# Arabidopsis thaliana DSK2B (Ubiquitin domain-containing protein DSK2b)

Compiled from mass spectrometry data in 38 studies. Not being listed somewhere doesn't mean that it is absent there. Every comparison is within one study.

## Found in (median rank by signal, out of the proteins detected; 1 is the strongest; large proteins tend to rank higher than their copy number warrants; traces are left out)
cell suspension culture; rank 500 of 4800 (1 study)
cultured cells; rank 790 of 3500 (3 studies, 440 to 3100)
leaf epidermis (Arabidopsis thaliana with Fusarium graminearum); rank 860 of 3600 (1 study)
leaf epidermis; rank 940 of 3700 (1 study)
mature pollen; rank 1200 of 3700 (1 study)
whole plant; rank 1300 of 4900 (3 studies, 790 to 3200)
seedling; rank 1600 of 4500 (12 studies, middle half 1300 to 2300)
leaf; rank 1400 of 3100 (6 studies, 730 to 2800)
shoot; rank 3000 of 5200 (2 studies, 2000 to 4000)
root; rank 3700 of 7100 (4 studies, 1600 to 4900)
seed; rank 3900 of 7800 (1 study)

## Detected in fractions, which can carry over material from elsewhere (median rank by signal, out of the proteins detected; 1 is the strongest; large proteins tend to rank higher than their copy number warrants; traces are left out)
cell suspension culture, soluble fraction; rank 350 of 6000 (1 study)
germinating seed, heat-stable proteome; rank 140 of 490 (1 study)
seedling, heat-stable proteome; rank 190 of 650 (1 study)
hypocotyl, cytosol; rank 460 of 1700 (1 study)

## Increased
combined high light and chilling stress (72 h) vs control conditions, in Col-0 [rosette leaves of Arabidopsis thaliana Col-0 plants]: 1.5× (n=3)
pNHP1 line vs wild type [leaves of 28-day-old Arabidopsis thaliana plants]: 1.5× (n=3)
pNHP2 line vs wild type [leaves of 28-day-old Arabidopsis thaliana plants]: 1.6× (n=3)
Cvi-0 vs Col-0, imbibed seeds, polysomal fraction [seeds of Arabidopsis thaliana accession Cvi-0 vs seeds of Arabidopsis thaliana accession Col-0]: 2.6× (n=3)
var1-1 mutant vs wild type, under cold stress at 12 °C [whole Arabidopsis thaliana plants]: 1.5× (n=3)
nitrogen starvation vs control with nitrogen [Arabidopsis thaliana Col-0 plants]: 3.8× (n=4)
nitrogen starvation vs control with nitrogen, in atg5 knockout [Arabidopsis thaliana plants]: 2.1× (n=4)
nitrogen starvation vs control with nitrogen, in atg7 knockout [Arabidopsis thaliana plants]: 4.5× (n=4)
carbon starvation vs control with carbon, in atg8 nine-gene mutant [Arabidopsis thaliana plants]: 1.6× (n=4)
nitrogen starvation vs control with nitrogen, in atg8 nine-gene mutant [Arabidopsis thaliana plants]: 6.6× (n=4)

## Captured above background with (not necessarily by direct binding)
CASP1-TurboID vs cytosolic TurboID [streptavidin pull-downs from roots of Arabidopsis thaliana seedlings fed biotin]: quantified only in CASP1-TurboID (n=3)
CASP1-TurboID vs plasma membrane TurboID (SYP122) [streptavidin pull-downs from roots of Arabidopsis thaliana seedlings fed biotin]: quantified only in CASP1-TurboID (n=3)